Arabidopsis thaliana GET3B, ATPase GET3B

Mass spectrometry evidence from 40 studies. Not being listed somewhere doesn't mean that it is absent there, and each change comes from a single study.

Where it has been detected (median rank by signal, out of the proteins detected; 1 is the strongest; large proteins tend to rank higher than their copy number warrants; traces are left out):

  seed  no. 880 of 4600 (2 studies, 850 to 900)
  rosette  no. 1000 of 3800 (3 studies, 720 to 1300)
  leaf  no. 1200 of 3000 (5 studies, 610 to 1300)
  seedling  no. 1600 of 4300 (15 studies, middle half 1500 to 2000)
  shoot  no. 1800 of 4400 (5 studies, 1500 to 3800)
  whole plant  no. 2000 of 4800 (4 studies, 930 to 2500)
  dry seed  no. 1900 of 2800 (1 study)
  cultured cells  no. 2100 of 3500 (1 study)
  root  no. 3000 of 7100 (4 studies, 2200 to 4300)
  leaf epidermis  no. 2300 of 3700 (1 study)
  cell suspension culture  no. 3300 of 4800 (1 study)

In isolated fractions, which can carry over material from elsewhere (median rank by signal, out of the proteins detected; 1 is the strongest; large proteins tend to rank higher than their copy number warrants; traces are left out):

  chloroplasts  no. 350 of 3700 (1 study)
  seed, monosomes  no. 1000 of 6300 (1 study)
  seed, polysomes  no. 1200 of 6400 (1 study)
  cell suspension culture, soluble fraction  no. 1800 of 6000 (1 study)

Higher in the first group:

  24 h white light vs 0 h (etiolated) [whole seedlings of Arabidopsis thaliana Col-0 grown 3 days in the dark]: 1.9-fold (n=3)
  48 h white light vs 0 h (etiolated) [whole seedlings of Arabidopsis thaliana Col-0 grown 3 days in the dark]: 2.4-fold (n=3)
  72 h white light vs 0 h (etiolated) [whole seedlings of Arabidopsis thaliana Col-0 grown 3 days in the dark]: 2.3-fold (n=3)
  96 h white light vs 0 h (etiolated) [whole seedlings of Arabidopsis thaliana Col-0 grown 3 days in the dark]: 2.3-fold (n=3)

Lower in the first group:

  72 h vs 48 h after imbibition [seeds of Arabidopsis thaliana Col-0]: 3.2-fold (n=3)
  carbon starvation vs control with carbon [Arabidopsis thaliana Col-0 plants]: 4-fold (n=4)
  nitrogen starvation vs control with nitrogen [Arabidopsis thaliana Col-0 plants]: 6.9-fold (n=4)
  carbon starvation vs control with carbon, in atg5 knockout [Arabidopsis thaliana plants]: 5.2-fold (n=4)
  nitrogen starvation vs control with nitrogen, in atg5 knockout [Arabidopsis thaliana plants]: 5.6-fold (n=4); this study has 4 more such comparisons